# Casein kinase 1-like protein 7 (CKL7) in Arabidopsis thaliana

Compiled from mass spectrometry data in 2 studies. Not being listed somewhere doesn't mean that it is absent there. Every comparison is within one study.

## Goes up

• pNHP1 line vs wild type, in leaves of 28-day-old Arabidopsis thaliana plants: 36x (n=3)
• pNHP2 line vs wild type, in leaves of 28-day-old Arabidopsis thaliana plants: 33x (n=3)

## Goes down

• nitrogen starvation vs control with nitrogen, in Arabidopsis thaliana Col-0 plants: 5.6x (n=4)
• nitrogen starvation vs control with nitrogen, in atg5 knockout, in Arabidopsis thaliana plants: 4.8x (n=4)
• nitrogen starvation vs control with nitrogen, in atg7 knockout, in Arabidopsis thaliana plants: 4.2x (n=4)